# Densest versus lightest extracellular-vesicle fractions from Alzheimer's disease human brain [1-463 of 1391]

Brain extracellular vesicles from people with Alzheimer's disease were separated by density gradient centrifugation into eight fractions. Fraction 8, the densest and rich in mitochondrial proteins, is compared with fraction 1, the lightest and enriched in plasma-membrane proteins. Fraction 8 vesicles are larger than those in the lighter fractions, and too little material was recovered from some donors to analyse this fraction.

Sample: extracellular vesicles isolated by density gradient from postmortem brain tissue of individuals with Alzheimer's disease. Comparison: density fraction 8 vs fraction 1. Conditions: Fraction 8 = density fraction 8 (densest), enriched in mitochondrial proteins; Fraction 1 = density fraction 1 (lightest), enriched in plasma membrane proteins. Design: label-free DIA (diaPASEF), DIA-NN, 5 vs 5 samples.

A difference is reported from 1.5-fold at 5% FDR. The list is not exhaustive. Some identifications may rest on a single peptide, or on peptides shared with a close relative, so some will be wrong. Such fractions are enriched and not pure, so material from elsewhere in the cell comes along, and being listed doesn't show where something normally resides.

Of 3370 proteins compared, 656 were higher and 735 lower in “Fraction 8” than in “Fraction 1”.

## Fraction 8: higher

| gene | accession | fold | consistent replicates |
| --- | --- | --- | --- |
| SUCLA2 | Q9P2R7 | 110× | 2/2 |
| SLC25A18/SLC25A22 | Q9H1K4 | 100× | 5/5 |
| SLC25A22 | Q9H936 | 94× | 5/5 |
| VDAC3 | Q9Y277 | 94× | 5/5 |
| COX7A2 | P14406 | 93× | 4/4 |
| MT-ATP6 | P00846 | 86× | 5/5 |
| NDUFB3 | O43676 | 80× | 5/5 |
| HAPLN2 | Q9GZV7 | 79× | 5/5 |
| GLS | O94925 | 77× | 3/3 |
| ATP5ME | P56385 | 74× | 5/5 |
| NDUFA12 | Q9UI09 | 71× | 5/5 |
| CYC1 | P08574 | 68× | 5/5 |
| SFXN3 | Q9BWM7 | 67× | 5/5 |
| VDAC1 | P21796 | 66× | 5/5 |
| VDAC2 | P45880 | 63× | 5/5 |
| NDUFA9 | Q16795 | 61× | 5/5 |
| MTCH1 | Q9NZJ7 | 61× | 5/5 |
| TMEM65 | Q6PI78 | 61× | 3/3 |
| NDUFS5 | O43920 | 61× | 5/5 |
| UQCRB | P14927 | 59× | 5/5 |
| ATP5PD | O75947 | 59× | 5/5 |
| PLBD1 | Q6P4A8 | 56× | 2/2 |
| NDUFA13 | Q9P0J0 | 56× | 5/5 |
| ATP5MG | O75964 | 54× | 5/5 |
| MT-ND4 | P03905 | 52× | 4/4 |
| MT-ATP8 | P03928 | 51× | 2/2 |
| NDUFA2 | O43678 | 50× | 5/5 |
| COX4I1 | P13073 | 48× | 5/5 |
| SLC25A12/SLC25A13 | O75746 | 47× | 5/5 |
| SLC25A11 | Q02978 | 47× | 5/5 |
| SNPH | O15079 | 47× | 3/3 |
| NDUFA11 | Q86Y39 | 46× | 4/4 |
| UQCRC1 | P31930 | 45× | 5/5 |
| SUCLG1 | P53597 | 45× | 4/4 |
| COX6C | P09669 | 44× | 5/5 |
| PHB2 | Q99623 | 44× | 5/5 |
| NDUFA6 | P56556 | 44× | 5/5 |
| NDUFS8 | O00217 | 43× | 5/5 |
| SLC25A4 | P12235 | 43× | 5/5 |
| IMMT | Q16891 | 42× | 4/4 |
| NDUFB10 | O96000 | 41× | 5/5 |
| NDUFS1 | P28331 | 40× | 5/5 |
| ATP5MF | P56134 | 40× | 5/5 |
| NDUFS7 | O75251 | 39× | 3/3 |
| UQCRQ | O14949 | 38× | 5/5 |
| SFXN1 | Q9H9B4 | 37× | 5/5 |
| NDUFS2 | O75306 | 37× | 5/5 |
| DNAJC11 | Q9NVH1 | 36× | 3/3 |
| ATP5F1E/ATP5F1EP2 | P56381 | 36× | 4/4 |
| ATP5PB | P24539 | 35× | 5/5 |
| UQCRC2 | P22695 | 35× | 5/5 |
| UQCR10 | Q9UDW1 | 35× | 5/5 |
| ATP5PO | P48047 | 34× | 5/5 |
| STOML2 | Q9UJZ1 | 33× | 3/3 |
| ATP5F1B | P06576 | 33× | 5/5 |
| GPD2 | P43304 | 32× | 5/5 |
| CHCHD6 | Q9BRQ6 | 31× | 2/2 |
| PHB1 | P35232 | 31× | 5/5 |
| NDUFS3 | O75489 | 31× | 5/5 |
| MT-CO2 | P00403 | 30× | 5/5 |
| NDUFA10 | O95299 | 29× | 5/5 |
| ATP5F1A | P25705 | 29× | 5/5 |
| SLC25A5/SLC25A4/SLC25A6 | P05141 | 29× | 5/5 |
| NDUFV2 | P19404 | 28× | 5/5 |
| NDUFC2 | O95298 | 27× | 4/4 |
| ATP5F1C | P36542 | 27× | 5/5 |
| COX5A | P20674 | 26× | 5/5 |
| SFXN5 | Q8TD22 | 25× | 4/4 |
| MCU | Q8NE86 | 23× | 3/3 |
| CNOT3 | O75175 | 23× | 3/3 |
| UQCR11 | O14957 | 23× | 5/5 |
| NDUFA7 | O95182 | 23× | 5/5 |
| NDUFA5 | Q16718 | 23× | 3/3 |
| UQCRFS1 | P47985 | 23× | 5/5 |
| ATP5MK | Q96IX5 | 22× | 5/5 |
| MT-ND1 | P03886 | 22× | 5/5 |
| MT-ND5 | P03915 | 22× | 5/5 |
| NDUFA4 | O00483 | 22× | 5/5 |
| TOMM40 | O96008 | 22× | 4/4 |
| CCDC18 | Q5T9S5 | 22× | 3/3 |
| EPB41L5 | Q9HCM4 | 21× | 4/4 |
| SLC25A3 | Q00325 | 21× | 5/5 |
| NDUFB4 | O95168 | 21× | 4/4 |
| NDUFB9 | Q9Y6M9 | 21× | 4/4 |
| MGST3 | O14880 | 21× | 5/5 |
| GK | P32189 | 20× | 2/2 |
| RHAG | Q02094 | 20× | 2/2 |
| MGST1 | P10620 | 20× | 5/5 |
| NDUFA8 | P51970 | 20× | 5/5 |
| UQCC1 | Q9NVA1 | 20× | 2/2 |
| TIMM17B | O60830 | 19× | 4/4 |
| MPC2 | O95563 | 19× | 5/5 |
| EARS2 | Q5JPH6 | 19× | 2/2 |
| SLC25A1 | P53007 | 19× | 4/4 |
| MT-CO3 | P00414 | 19× | 5/5 |
| FAM162A | Q96A26 | 18× | 2/2 |
| ACOT8 | O14734 | 18× | 2/2 |
| IDH3A | P50213 | 18× | 5/5 |
| AK5 | Q9Y6K8 | 18× | 3/3 |
| RHBDD2 | Q6NTF9 | 18× | 5/5 |
| SAMM50 | Q9Y512 | 18× | 5/5 |
| TRAP1 | Q12931 | 18× | 4/4 |
| NDUFB8 | O95169 | 18× | 5/5 |
| NDUFV1 | P49821 | 18× | 5/5 |
| MTCH2 | Q9Y6C9 | 17× | 5/5 |
| SLC25A6 | P12236 | 17× | 5/5 |
| HK1 | P19367 | 17× | 5/5 |
| LETM1 | O95202 | 17× | 4/4 |
| PDHX | O00330 | 17× | 4/4 |
| HADHB | P55084 | 16× | 5/5 |
| COL6A1 | P12109 | 16× | 2/2 |
| NNT | Q13423 | 16× | 5/5 |
| NDUFA1 | O15239 | 16× | 3/3 |
| MAOA/MAOB | P21397 | 16× | 5/5 |
| AGK | Q53H12 | 16× | 5/5 |
| ACSF3 | Q4G176 | 16× | 4/4 |
| COX6A1 | P12074 | 16× | 5/5 |
| TARDBP | Q13148 | 16× | 2/2 |
| CDK14/CDK16 | O94921 | 15× | 3/3 |
| CAMK2B/CAMK2G/CAMK2D | Q13554 | 15× | 5/5 |
| OXCT1 | P55809 | 15× | 5/5 |
| NDUFS6 | O75380 | 15× | 3/3 |
| TXNRD2 | Q9NNW7 | 15× | 4/4 |
| SDHB | P21912 | 14× | 5/5 |
| SLC25A13 | Q9UJS0 | 14× | 3/3 |
| MARCHF5 | Q9NX47 | 14× | 4/4 |
| TUFM | P49411 | 14× | 2/2 |
| SLC25A40 | Q8TBP6 | 14× | 3/3 |
| TACO1 | Q9BSH4 | 14× | 3/3 |
| MPDU1 | O75352 | 14× | 4/4 |
| GHITM | Q9H3K2 | 13× | 4/4 |
| SDHA | P31040 | 13× | 5/5 |
| SLC25A25 | Q6KCM7 | 13× | 5/5 |
| ACAD9 | Q9H845 | 13× | 4/4 |
| MAOB | P27338 | 13× | 5/5 |
| PDHB | P11177 | 13× | 5/5 |
| DLAT | P10515 | 13× | 5/5 |
| SHMT2 | P34897 | 12× | 4/4 |
| AP1S2/AP1S1 | P56377 | 12× | 2/2 |
| GPR155 | Q7Z3F1 | 12× | 3/3 |
| SDHC | Q99643 | 12× | 5/5 |
| PC | P11498 | 12× | 4/4 |
| SIRT5 | Q9NXA8 | 12× | 4/4 |
| OGDHL | Q9ULD0 | 12× | 3/3 |
| NDUFB6 | O95139 | 12× | 4/4 |
| BTBD17 | A6NE02 | 11× | 2/2 |
| PCSK1 | P29120 | 11× | 2/2 |
| PSAP | P07602 | 11× | 2/2 |
| ROGDI | Q9GZN7 | 11× | 3/3 |
| MTX2 | O75431 | 11× | 4/4 |
| MACROD1 | Q9BQ69 | 11× | 2/2 |
| ALDH3A1/ALDH3B1/ALDH3A2 | P30838 | 11× | 4/4 |
| ELMO2 | Q96JJ3 | 10× | 2/2 |
| GTDC1 | Q4AE62 | 10× | 3/3 |
| LYZ | P61626 | 10× | 3/3 |
| HSDL1 | Q3SXM5 | 10× | 3/3 |
| STT3A | P46977 | 10× | 2/2 |
| BDH1 | Q02338 | 10× | 5/5 |
| BSCL2 | Q96G97 | 10× | 4/4 |
| GSTK1 | Q9Y2Q3 | 10× | 4/4 |
| PDHA1 | P08559 | 9.9× | 5/5 |
| CYP4F8 | P98187 | 9.9× | 2/2 |
| PEX11B | O96011 | 9.8× | 3/3 |
| CKMT1A/CKMT2 | P12532 | 9.8× | 5/5 |
| BPHL | Q86WA6 | 9.7× | 4/4 |
| CISD1 | Q9NZ45 | 9.6× | 5/5 |
| D2HGDH | Q8N465 | 9.4× | 3/3 |
| C1QTNF5 | Q9BXJ0 | 9.3× | 3/3 |
| SNTA1 | Q13424 | 9.2× | 5/5 |
| SCCPDH | Q8NBX0 | 9.1× | 5/5 |
| GDAP1 | Q8TB36 | 8.8× | 5/5 |
| STAT3 | P40763 | 8.8× | 2/2 |
| PRDX3 | P30048 | 8.7× | 5/5 |
| COX5B | P10606 | 8.7× | 5/5 |
| CS | O75390 | 8.6× | 5/5 |
| TMEM167A | Q8TBQ9 | 8.6× | 5/5 |
| COASY | Q13057 | 8.6× | 4/4 |
| EPHB2/EPHA7 | P29323 | 8.6× | 4/4 |
| SYNGR2 | O43760 | 8.6× | 3/3 |
| RGS14 | O43566 | 8.5× | 2/2 |
| DEFA1/DEFA3 | P59665 | 8.4× | 4/4 |
| HSD17B4 | P51659 | 8.3× | 5/5 |
| HADHA | P40939 | 8.2× | 5/5 |
| PICK1 | Q9NRD5 | 8.2× | 3/3 |
| GCSH | P23434 | 8.2× | 5/5 |
| NIPSNAP1 | Q9BPW8 | 8.1× | 5/5 |
| S1PR1 | P21453 | 8× | 5/5 |
| OPA1 | O60313 | 7.9× | 5/5 |
| WDR47 | O94967 | 7.9× | 2/2 |
| THNSL1 | Q8IYQ7 | 7.8× | 2/2 |
| PTTG1IP | P53801 | 7.7× | 3/3 |
| TMEM70 | Q9BUB7 | 7.7× | 3/3 |
| MTARC2 | Q969Z3 | 7.6× | 4/4 |
| DMD | P11532 | 7.6× | 4/4 |
| PIP5K1C | O60331 | 7.6× | 5/5 |
| EMC2 | Q15006 | 7.5× | 4/4 |
| BCL2L13 | Q9BXK5 | 7.5× | 3/3 |
| GET1 | O00258 | 7.5× | 2/2 |
| FKBP10 | Q96AY3 | 7.4× | 2/2 |
| COQ9 | O75208 | 7.4× | 4/4 |
| GYS1 | P13807 | 7.3× | 3/3 |

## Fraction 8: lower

| symbol | accession | fold | consistent replicates |
| --- | --- | --- | --- |
| ETFRF1 | Q6IPR1 | 37× | 4/4 |
| ANP32A | P39687 | 27× | 4/4 |
| IGLV3-9/IGLV3-21 | A0A075B6K5 | 22× | 2/2 |
| NRXN2/NRXN1 | P58401 | 19× | 2/2 |
| PTER | Q96BW5 | 19× | 2/2 |
| TMPO | P42166 | 18× | 2/2 |
| DENR | O43583 | 17× | 3/3 |
| NUDT21 | O43809 | 16× | 4/4 |
| ATOX1 | O00244 | 15× | 4/4 |
| GAP43 | P17677 | 13× | 5/5 |
| EWSR1 | Q01844 | 13× | 4/4 |
| TDRD3 | Q9H7E2 | 12× | 2/2 |
| MARCKS | P29966 | 12× | 5/5 |
| SERPINB8/SERPINB9 | P50452 | 12× | 4/4 |
| KRAS | P01116 | 12× | 5/5 |
| S100A10 | P60903 | 11× | 4/4 |
| MIF | P14174 | 11× | 5/5 |
| CEP41 | Q9BYV8 | 11× | 2/2 |
| CDC42SE2 | Q9NRR3 | 10× | 4/4 |
| HINT1 | P49773 | 10× | 5/5 |
| AMER2 | Q8N7J2 | 10× | 4/4 |
| NRGN | Q92686 | 9.9× | 2/2 |
| CSPG5 | O95196 | 9.8× | 5/5 |
| PNPO | Q9NVS9 | 9.8× | 5/5 |
| NRN1 | Q9NPD7 | 9.8× | 5/5 |
| PTMA | P06454 | 9.4× | 3/3 |
| WIPF3 | A6NGB9 | 9.4× | 3/3 |
| GMDS | O60547 | 9.4× | 5/5 |
| DBI | P07108 | 9.3× | 5/5 |
| PPP1R1B | Q9UD71 | 9.1× | 2/2 |
| B2M | P61769 | 8.8× | 5/5 |
| EIF6 | P56537 | 8.8× | 5/5 |
| MEAK7 | Q6P9B6 | 8.7× | 5/5 |
| PAK2 | Q13177 | 8.5× | 5/5 |
| ZC2HC1A | Q96GY0 | 8.3× | 4/4 |
| IAH1 | Q2TAA2 | 8.2× | 4/4 |
| GC | P02774 | 8.1× | 2/2 |
| SLC8A3 | P57103 | 8× | 3/3 |
| PLPPR4 | Q7Z2D5 | 7.9× | 2/2 |
| LGALSL | Q3ZCW2 | 7.9× | 5/5 |
| BCAS1 | O75363 | 7.6× | 5/5 |
| SNCA/SNCB | P37840 | 7.6× | 5/5 |
| SERBP1 | Q8NC51 | 7.5× | 2/2 |
| PMP2 | P02689 | 7.1× | 5/5 |
| CHRM1 | P11229 | 7.1× | 4/4 |
| BASP1 | P80723 | 7.1× | 5/5 |
| FUBP1 | Q96AE4 | 7× | 2/2 |
| HMGB2 | P26583 | 6.9× | 3/3 |
| MBP | P02686 | 6.9× | 5/5 |
| ESAM | Q96AP7 | 6.9× | 2/2 |
| NUTF2 | P61970 | 6.9× | 5/5 |
| CNTFR | P26992 | 6.8× | 5/5 |
| CD34 | P28906 | 6.7× | 3/3 |
| SNRPD1 | P62314 | 6.7× | 4/4 |
| SOD1 | P00441 | 6.6× | 5/5 |
| MAG | P20916 | 6.6× | 4/4 |
| COPS7B | Q9H9Q2 | 6.5× | 2/2 |
| NEU3 | Q9UQ49 | 6.5× | 5/5 |
| BACE1 | P56817 | 6.5× | 5/5 |
| GNS | P15586 | 6.4× | 4/4 |
| RHOB | P62745 | 6.4× | 5/5 |
| MT3 | P25713 | 6.4× | 4/4 |
| CPNE9/CPNE5 | Q8IYJ1 | 6.4× | 5/5 |
| CACNA2D2 | Q9NY47 | 6.4× | 5/5 |
| SERPINB1 | P30740 | 6.4× | 5/5 |
| DNAJC5 | Q9H3Z4 | 6.3× | 5/5 |
| CD59 | P13987 | 6.3× | 5/5 |
| GNAL/GNAS | P38405 | 6.3× | 5/5 |
| PLXND1 | Q9Y4D7 | 6.2× | 2/2 |
| HLA-B | P01889 | 6.2× | 5/5 |
| HRG | P04196 | 6.1× | 3/3 |
| RANBP3 | Q9H6Z4 | 6.1× | 2/2 |
| C11orf54 | Q9H0W9 | 6.1× | 5/5 |
| ESD | P10768 | 6.1× | 5/5 |
| MARCKSL1 | P49006 | 6.1× | 5/5 |
| KHSRP | Q92945 | 6.1× | 3/3 |
| MAP6 | Q96JE9 | 6× | 5/5 |
| NQO2 | P16083 | 6× | 4/4 |
| NECTIN1 | Q15223 | 6× | 5/5 |
| SUSD2 | Q9UGT4 | 6× | 5/5 |
| RRAS | P10301 | 6× | 5/5 |
| RHOC/RHOA | P08134 | 5.9× | 5/5 |
| NMT2/NMT1 | O60551 | 5.9× | 5/5 |
| CNR1 | P21554 | 5.9× | 5/5 |
| FAH | P16930 | 5.9× | 5/5 |
| RAP1A | P62834 | 5.8× | 5/5 |
| UBQLN1 | Q9UMX0 | 5.8× | 2/2 |
| METAP2 | P50579 | 5.8× | 5/5 |
| PRKG1 | Q13976 | 5.7× | 3/3 |
| HBA1 | P69905 | 5.7× | 5/5 |
| CTSH | P09668 | 5.7× | 4/4 |
| NUDT5 | Q9UKK9 | 5.7× | 4/4 |
| PGM2 | Q96G03 | 5.7× | 5/5 |
| AKR7A3 | O95154 | 5.6× | 5/5 |
| GNG7 | O60262 | 5.6× | 4/4 |
| CYGB | Q8WWM9 | 5.6× | 2/2 |
| HDGFL3 | Q9Y3E1 | 5.5× | 5/5 |
| PSMB7 | Q99436 | 5.5× | 4/4 |
| ACYP1 | P07311 | 5.5× | 4/4 |
| SNCG | O76070 | 5.5× | 5/5 |
| FOLR2 | P14207 | 5.4× | 5/5 |
| SNRPN | P63162 | 5.4× | 3/3 |
| PBLD | P30039 | 5.3× | 4/4 |
| WASF3 | Q9UPY6 | 5.3× | 5/5 |
| GNG12 | Q9UBI6 | 5.3× | 5/5 |
| INPP5A | Q14642 | 5.1× | 5/5 |
| RAB8A | P61006 | 5.1× | 5/5 |
| RHOG | P84095 | 5.1× | 5/5 |
| DTD1 | Q8TEA8 | 5.1× | 5/5 |
| CAV1 | Q03135 | 5.1× | 5/5 |
| CPLX1 | O14810 | 5.1× | 2/2 |
| LY6H | O94772 | 5.1× | 5/5 |
| NINJ1 | Q92982 | 5.1× | 2/2 |
| HAGH | Q16775 | 5× | 5/5 |
| GAMT | Q14353 | 5× | 5/5 |
| CAV2 | P51636 | 5× | 2/2 |
| AKR1B1 | P15121 | 5× | 5/5 |
| DNPH1 | O43598 | 5× | 4/4 |
| CA4 | P22748 | 5× | 5/5 |
| CCNY | Q8ND76 | 5× | 5/5 |
| UBE2V2 | Q15819 | 5× | 5/5 |
| ANXA1 | P04083 | 4.9× | 5/5 |
| FZD1 | Q9UP38 | 4.9× | 4/5 |
| UBA3 | Q8TBC4 | 4.9× | 5/5 |
| PTGR1 | Q14914 | 4.8× | 5/5 |
| HMGB1 | P09429 | 4.7× | 5/5 |
| OPCML | Q14982 | 4.7× | 5/5 |
| SDK2 | Q58EX2 | 4.7× | 4/4 |
| IFITM3 | Q01628 | 4.7× | 4/5 |
| ENAH | Q8N8S7 | 4.7× | 4/4 |
| CDH13 | P55290 | 4.7× | 5/5 |
| ENPP6 | Q6UWR7 | 4.7× | 5/5 |
| ALDOA | P04075 | 4.7× | 5/5 |
| RNF7 | Q9UBF6 | 4.6× | 3/3 |
| GNPNAT1 | Q96EK6 | 4.6× | 4/4 |
| CAND2/CAND1 | O75155 | 4.6× | 5/5 |
| ATP6V1G2 | O95670 | 4.6× | 5/5 |
| S100A1 | P23297 | 4.6× | 5/5 |
| UBE2L3 | P68036 | 4.6× | 5/5 |
| NHERF1 | O14745 | 4.6× | 5/5 |
| DPYSL5 | Q9BPU6 | 4.6× | 5/5 |
| OSGEP | Q9NPF4 | 4.6× | 3/3 |
| HPCAL1/NCALD/HPCA | P37235 | 4.6× | 5/5 |
| HBG1 | P69891 | 4.6× | 4/4 |
| ABI2 | Q9NYB9 | 4.6× | 5/5 |
| SERPINA1 | P01009 | 4.5× | 5/5 |
| NT5E | P21589 | 4.5× | 5/5 |
| CPNE5 | Q9HCH3 | 4.5× | 5/5 |
| NPC2 | P61916 | 4.5× | 4/5 |
| LGALS3 | P17931 | 4.5× | 5/5 |
| PI16 | Q6UXB8 | 4.5× | 2/2 |
| NYAP2 | Q9P242 | 4.5× | 4/4 |
| MAP4 | P27816 | 4.5× | 5/5 |
| GMPPA | Q96IJ6 | 4.4× | 4/4 |
| CYP2D6 | P10635 | 4.4× | 2/2 |
| SETSIP/SET | P0DME0 | 4.4× | 5/5 |
| CYB5R2 | Q6BCY4 | 4.4× | 5/5 |
| GNB4 | Q9HAV0 | 4.4× | 5/5 |
| DAG1 | Q14118 | 4.4× | 5/5 |
| MPI | P34949 | 4.4× | 5/5 |
| GSTT2/GSTT2B | P0CG29 | 4.4× | 3/3 |
| IDH1 | O75874 | 4.4× | 5/5 |
| GLTP | Q9NZD2 | 4.4× | 5/5 |
| THOP1 | P52888 | 4.4× | 5/5 |
| CP | P00450 | 4.4× | 5/5 |
| CA1 | P00915 | 4.3× | 5/5 |
| RAB2B | Q8WUD1 | 4.3× | 5/5 |
| UBE2K | P61086 | 4.3× | 4/4 |
| RASAL1 | O95294 | 4.3× | 5/5 |
| SSB | P05455 | 4.3× | 4/4 |
| CRIP2 | P52943 | 4.3× | 5/5 |
| FTH1 | P02794 | 4.3× | 5/5 |
| MT2A/MT1E/MT1G/… | P02795 | 4.3× | 5/5 |
| PPA1 | Q15181 | 4.3× | 5/5 |
| VAT1L | Q9HCJ6 | 4.3× | 5/5 |
| CLIP1 | P30622 | 4.2× | 3/3 |
| AKAP7 | Q9P0M2 | 4.2× | 4/4 |
| MTPN | P58546 | 4.2× | 5/5 |
| EIF2S1 | P05198 | 4.2× | 4/4 |
| ANXA6 | P08133 | 4.2× | 5/5 |
| SIRT2 | Q8IXJ6 | 4.1× | 5/5 |
| TTR | P02766 | 4.1× | 4/4 |
| SMPDL3B | Q92485 | 4.1× | 2/2 |
| FABP3 | P05413 | 4.1× | 5/5 |
| FNTB | P49356 | 4.1× | 5/5 |
| PPAT | Q06203 | 4.1× | 5/5 |
| MOCS2 | O96007 | 4.1× | 3/3 |
| GLO1 | Q04760 | 4× | 5/5 |
| UBE2I | P63279 | 4× | 3/3 |
| TPPP3 | Q9BW30 | 4× | 5/5 |
| IGHG4 | P01861 | 4× | 5/5 |
| TPBG | Q13641 | 4× | 5/5 |
| GMPR | P36959 | 4× | 4/4 |
| CPM | P14384 | 4× | 4/4 |
| RABL6 | Q3YEC7 | 4× | 5/5 |
| DDAH2 | O95865 | 4× | 5/5 |
| CPPED1 | Q9BRF8 | 4× | 5/5 |
| SCN2B | O60939 | 4× | 5/5 |
| DCHS2 | Q6V1P9 | 4× | 4/4 |
| ADSL | P30566 | 4× | 5/5 |
| NDRG4 | Q9ULP0 | 4× | 5/5 |

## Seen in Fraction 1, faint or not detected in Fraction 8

| gene name | accession | replicates detected |
| --- | --- | --- |
| HDGFL2/HDGFL3 | Q7Z4V5 | 5/5 |
| ITGAL | P20701 | 4/5 |
| TLE1/TLE4 | Q04724 | 5/5 |
| RGS19 | P49795 | 5/5 |
| EDF1 | O60869 | 5/5 |
| MAPKAPK3 | Q16644 | 5/5 |
| GBP1 | P32455 | 4/5 |
| ROBO2/ROBO1 | Q9HCK4 | 4/5 |
| AAMDC | Q9H7C9 | 5/5 |
| NAGA | P17050 | 5/5 |
| IGSF11 | Q5DX21 | 4/5 |
| CCDC25 | Q86WR0 | 5/5 |
| MBLAC1 | A4D2B0 | 5/5 |
| TANGO2 | Q6ICL3 | 5/5 |
| PPCDC | Q96CD2 | 4/5 |
| HDDC2 | Q7Z4H3 | 5/5 |
| NLGN3 | Q9NZ94 | 4/5 |
| PPP1R2 | P41236 | 4/5 |
| THAP4 | Q8WY91 | 5/5 |
| PROS1 | P07225 | 4/5 |
| ATG16L1 | Q676U5 | 4/5 |
| GUSB | P08236 | 4/5 |
| ECE2/EEF1AKMT4-ECE2 | P0DPD6 | 4/5 |
| EML4 | Q9HC35 | 4/5 |
| BID | P55957 | 5/5 |
| SCLY | Q96I15 | 5/5 |
| C1R | P00736 | 4/5 |
| DCC | P43146 | 5/5 |
| GABARAP | O95166 | 5/5 |
| PPEF1 | O14829 | 5/5 |
| PDAP1 | Q13442 | 4/5 |
| SLC31A1 | O15431 | 5/5 |
| PCDH10 | Q9P2E7 | 4/5 |
| FNBP1L | Q5T0N5 | 5/5 |
| DLGAP4 | Q9Y2H0 | 4/5 |
| ENPP2 | Q13822 | 4/5 |
| BTF3L4 | Q96K17 | 5/5 |
| CIRBP | Q14011 | 4/5 |
| PI4K2B | Q8TCG2 | 4/5 |
| PCNP | Q8WW12 | 5/5 |
| LRG1 | P02750 | 4/5 |
| NKAIN2 | Q5VXU1 | 4/5 |
| CA3 | P07451 | 4/5 |
| MATR3 | P43243 | 4/5 |
| RTN4R | Q9BZR6 | 4/5 |
| CFB | P00751 | 4/5 |
| MAP7 | Q14244 | 4/5 |
| PDLIM3 | Q53GG5 | 4/5 |
| MPPED2 | Q15777 | 4/5 |
| GFRA2 | O00451 | 4/5 |
| RAB43 | Q86YS6 | 4/5 |
| NTNG1 | Q9Y2I2 | 4/5 |
| DCPS | Q96C86 | 5/5 |
| GPRIN3 | Q6ZVF9 | 4/5 |
| GRM8 | O00222 | 5/5 |
| WIPF2 | Q8TF74 | 4/5 |
| FCGR2B/FCGR2C | P31994 | 4/5 |
| YTHDF1 | Q9BYJ9 | 4/5 |
| ZDHHC5 | Q9C0B5 | 5/5 |
| SPECC1 | Q5M775 | 4/5 |
| SMAP | O00193 | 4/5 |

The densest fraction is dominated by mitochondrial membrane proteins, including respiratory chain subunits, VDAC channels and SLC25 carriers. Lower are neuronal membrane-associated proteins (GAP43, MARCKS, neurogranin, neuritin) and several nuclear RNA-binding proteins.